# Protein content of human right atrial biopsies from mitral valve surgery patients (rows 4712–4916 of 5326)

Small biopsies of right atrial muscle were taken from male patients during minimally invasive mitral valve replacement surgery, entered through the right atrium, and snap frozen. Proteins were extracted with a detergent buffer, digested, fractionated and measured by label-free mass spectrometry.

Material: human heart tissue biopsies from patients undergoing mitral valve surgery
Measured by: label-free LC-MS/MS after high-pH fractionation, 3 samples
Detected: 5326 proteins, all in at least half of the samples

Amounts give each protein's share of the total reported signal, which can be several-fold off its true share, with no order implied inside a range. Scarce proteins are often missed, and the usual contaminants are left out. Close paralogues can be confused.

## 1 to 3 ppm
Gene,Name
AACS,Acetoacetyl-CoA synthetase
ABCD1,ATP-binding cassette sub-family D member 1
ACOT8,Acyl-coenzyme A thioesterase 8
ADAM9,Disintegrin and metalloproteinase domain-containing protein 9
AFG2B,ATPase family gene 2 protein homolog B
AGAP3,"Arf-GAP with GTPase, ANK repeat and PH domain-containing protein 3"
ALAS1,"5-aminolevulinate synthase, non-specific, mitochondrial"
ALG1,Chitobiosyldiphosphodolichol beta-mannosyltransferase
ANKRD17,Ankyrin repeat domain-containing protein 17
ANO1,Anoctamin-1
AP3M2,AP-3 complex subunit mu-2
AP3S1,AP-3 complex subunit sigma-1
ARB2A,Cotranscriptional regulator ARB2A
ARHGAP18,Rho GTPase-activating protein 18
ARHGAP24,Rho GTPase-activating protein 24
ARHGAP31,Rho GTPase-activating protein 31
ARL6IP4,ADP-ribosylation factor-like protein 6-interacting protein 4
ASCC1,Activating signal cointegrator 1 complex subunit 1
ASH2L,Set1/Ash2 histone methyltransferase complex subunit ASH2
ATP2A3,Sarcoplasmic/endoplasmic reticulum calcium ATPase 3
ATP2C1,Calcium-transporting ATPase type 2C member 1
AZU1,Azurocidin
BCAR1,Breast cancer anti-estrogen resistance protein 1
BCAT1,"Branched-chain-amino-acid aminotransferase, cytosolic"
BCHE,Cholinesterase
BECN1,Beclin-1
BLOC1S1,Biogenesis of lysosome-related organelles complex 1 subunit 1
BLOC1S2,Biogenesis of lysosome-related organelles complex 1 subunit 2
BRD4,Bromodomain-containing protein 4
C19orf12,chromosome 19 open reading frame 12
C1orf53,Uncharacterized protein C1orf53
C2CD5,C2 domain-containing protein 5
C2orf69,Mitochondrial protein C2orf69
CADM4,Cell adhesion molecule 4
CBL,E3 ubiquitin-protein ligase CBL
CCDC134,Coiled-coil domain-containing protein 134
CCND2,G1/S-specific cyclin-D2
CDC16,Cell division cycle protein 16 homolog
CDC42BPA,Serine/threonine-protein kinase MRCK alpha
CDC42EP1,Cdc42 effector protein 1
CDNF,Cerebral dopamine neurotrophic factor
CEP44,Centrosomal protein of 44 kDa
CFAP36,Cilia- and flagella-associated protein 36
CHKB,Choline/ethanolamine kinase
COG8,Conserved oligomeric Golgi complex subunit 8
COLEC11,Collectin-11
CPS1,"Carbamoyl-phosphate synthase [ammonia], mitochondrial"
CPSF1,Cleavage and polyadenylation specificity factor subunit 1
CPSF2,Cleavage and polyadenylation specificity factor subunit 2
CYFIP2,cytoplasmic FMR1 interacting protein 2
DDX28,Probable ATP-dependent RNA helicase DDX28
DEGS1,Sphingolipid delta(4)-desaturase DES1
DIP2B,Disco-interacting protein 2 homolog B
DLG3,Disks large homolog 3
DLGAP4,Disks large-associated protein 4
DNAJC2,DnaJ homolog subfamily C member 2
DNAJC21,DnaJ homolog subfamily C member 21
DPH2,2-(3-amino-3-carboxypropyl)histidine synthase subunit 2
DPYSL5,Dihydropyrimidinase-related protein 5
DUSP12,Dual specificity protein phosphatase 12
EDEM3,ER degradation-enhancing alpha-mannosidase-like protein 3
EIF1B,Eukaryotic translation initiation factor 1b
ELP4,elongator acetyltransferase complex subunit 4
F8A1,40-kDa huntingtin-associated protein
FAM120C,Constitutive coactivator of PPAR-gamma-like protein 2
FAM171A1,Protein FAM171A1
FBXO30,F-box only protein 30
FGD4,"FYVE, RhoGEF and PH domain-containing protein 4"
FPGS,"Folylpolyglutamate synthase, mitochondrial"
FRZB,Secreted frizzled-related protein 3
GAK,Cyclin-G-associated kinase
GALNS,N-acetylgalactosamine-6-sulfatase
GBF1,Golgi-specific brefeldin A-resistance guanine nucleotide exchange factor 1
GCFC2,Intron Large complex component GCFC2
GET4,Golgi to ER traffic protein 4 homolog
GKAP1,G kinase-anchoring protein 1
GNPAT,Dihydroxyacetone phosphate acyltransferase
GNPNAT1,Glucosamine 6-phosphate N-acetyltransferase
GRB10,Growth factor receptor-bound protein 10
GSPT2,Eukaryotic peptide chain release factor GTP-binding subunit ERF3B
GTF3C5,General transcription factor 3C polypeptide 5
HIF1AN,Hypoxia-inducible factor 1-alpha inhibitor
HIKESHI,Protein Hikeshi
HLA-E,"HLA class I histocompatibility antigen, alpha chain E"
HMGCS2,"Hydroxymethylglutaryl-CoA synthase, mitochondrial"
IFI35,Interferon-induced 35 kDa protein
IL33,Interleukin-33
INTS3,Integrator complex subunit 3
IPO11,Importin-11
IRAK4,interleukin-1 receptor-associated kinase 4
ITCH,itchy E3 ubiquitin protein ligase
IVNS1ABP,Influenza virus NS1A-binding protein
IWS1,Protein IWS1 homolog
JMJD6,Bifunctional arginine demethylase and lysyl-hydroxylase JMJD6
KDM1A,Lysine-specific histone demethylase 1A
LACC1,Purine nucleoside phosphorylase LACC1
LNX2,Ligand of Numb protein X 2
LPAR1,Lysophosphatidic acid receptor 1
LSM14B,Protein LSM14 homolog B
LYAR,Cell growth-regulating nucleolar protein
MAD1L1,Mitotic spindle assembly checkpoint protein MAD1
MAP6,Microtubule-associated protein 6
MARK3,MAP/microtubule affinity-regulating kinase 3
MBNL2,Muscleblind-like protein 2
MCFD2,Multiple coagulation factor deficiency protein 2
METTL13,eEF1A lysine and N-terminal methyltransferase
METTL14,N(6)-adenosine-methyltransferase non-catalytic subunit METTL14
METTL15,12S rRNA N(4)-cytidine methyltransferase METTL15
MICU2,"Calcium uptake protein 2, mitochondrial"
MKNK1,MAP kinase interacting serine/threonine kinase 1
MME,Neprilysin
MSH2,DNA mismatch repair protein Msh2
MTMR2,"Phosphatidylinositol-3,5-bisphosphate 3-phosphatase MTMR2"
MTSS1,Protein MTSS 1
NAA38,"N-alpha-acetyltransferase 38, NatC auxiliary subunit"
NAALAD2,N-acetylated-alpha-linked acidic dipeptidase 2
NAPB,"N-ethylmaleimide-sensitive factor attachment protein, beta"
NCBP1,Nuclear cap-binding protein subunit 1
NECTIN2,Nectin-2
NFYC,Nuclear transcription factor Y subunit gamma
NME6,NME/NM23 nucleoside diphosphate kinase 6
NMNAT1,Nicotinamide/nicotinic acid mononucleotide adenylyltransferase 1
NMT2,Glycylpeptide N-tetradecanoyltransferase 2
NNMT,Nicotinamide N-methyltransferase
NUP188,Nucleoporin NUP188
NUP35,Nucleoporin NUP35
OARD1,ADP-ribose glycohydrolase OARD1
OGFOD3,2-oxoglutarate and iron-dependent oxygenase domain-containing protein 3
OTUD4,OTU domain-containing protein 4
PBRM1,Protein polybromo-1
PCYOX1L,Prenylcysteine oxidase 1-like
PDF,"Peptide deformylase, mitochondrial"
PHAF1,Phagosome assembly factor 1
PIK3CA,"Phosphatidylinositol 4,5-bisphosphate 3-kinase catalytic subunit alpha isoform"
PLA2G4A,Cytosolic phospholipase A2
PLA2G4C,Cytosolic phospholipase A2 gamma
PLCB4,"1-phosphatidylinositol 4,5-bisphosphate phosphodiesterase beta-4"
PLD1,Phospholipase D1
PLIN2,Perilipin-2
PLPP3,Phospholipid phosphatase 3
POLR1C,"polymerase (RNA) I polypeptide C, 30kDa"
POLR3A,DNA-directed RNA polymerase III subunit RPC1
PPP1R1C,Protein phosphatase 1 regulatory subunit 1C
PRKACG,cAMP-dependent protein kinase catalytic subunit gamma
PRMT3,Protein arginine N-methyltransferase 3
PROZ,Vitamin K-dependent protein Z
PTN,Pleiotrophin
PTPRK,Receptor-type tyrosine-protein phosphatase kappa
PWP1,Periodic tryptophan protein 1 homolog
RAB3D,Ras-related protein Rab-3D
RAB3IP,Rab-3A-interacting protein
RASA1,Ras GTPase-activating protein 1
RB1CC1,RB1-inducible coiled-coil protein 1
RBMS3,"RNA-binding motif, single-stranded-interacting protein 3"
RETREG1,Reticulophagy regulator 1
RFC4,Replication factor C subunit 4
RHBDF1,Inactive rhomboid protein 1
RNASEH2C,Ribonuclease H2 subunit C
RPS6KB1,Ribosomal protein S6 kinase beta-1
RRP12,RRP12-like protein
RUFY3,Protein RUFY3
SCAF8,SR-related CTD-associated factor 8
SEC61A1/SEC61A2,Protein transport protein Sec61 subunit alpha isoform 1
SEC61G,Protein transport protein Sec61 subunit gamma
SHARPIN,Sharpin
SHTN1,Shootin-1
SIK3,Serine/threonine-protein kinase SIK3
SLC25A40,Mitochondrial glutathione transporter SLC25A40
SLC27A3,Long-chain fatty acid transport protein 3
SMARCD3,SWI/SNF-related matrix-associated actin-dependent regulator of chromatin subfamily D member 3
SMTNL2,Smoothelin-like protein 2
SNX15,Sorting nexin-15
SRF,Serum response factor
SS18,Protein SSXT
SSR3,Translocon-associated protein subunit gamma
SUPT6H,Transcription elongation factor SPT6
SYNGR2,Synaptogyrin-2
TAF7,Transcription initiation factor TFIID subunit 7
TDRKH,Tudor and KH domain-containing protein
TFEB,transcription factor EB
THG1L,Probable tRNA(His) guanylyltransferase
TIA1,Cytotoxic granule associated RNA binding protein TIA1
TLE5,TLE family member 5
TNC,Tenascin
TRMT1L,tRNA (guanine(27)-N(2))-dimethyltransferase
TSC2,Tuberin
TTL,Tubulin--tyrosine ligase
TUB,Tubby protein homolog
UBAP1,Ubiquitin-associated protein 1
UBE2G2,Ubiquitin-conjugating enzyme E2 G2
UNC13D,Protein unc-13 homolog D
UNK,RING finger protein unkempt homolog
UQCC1,Ubiquinol-cytochrome c reductase complex assembly factor 1
URM1,ubiquitin related modifier 1
USP11,Ubiquitin carboxyl-terminal hydrolase 11
USP39,Ubiquitin carboxyl-terminal hydrolase 39
UVRAG,UV radiation resistance-associated gene protein
VKORC1L1,Vitamin K epoxide reductase complex subunit 1-like protein 1
WIPF2,WAS/WASL-interacting protein family member 2
WRNIP1,ATPase WRNIP1
ZBTB8OS,Protein archease
ZDHHC5,Palmitoyltransferase ZDHHC5
ZFYVE1,Zinc finger FYVE domain-containing protein 1
ZFYVE21,Zinc finger FYVE domain-containing protein 21
ZNF428,Zinc finger protein 428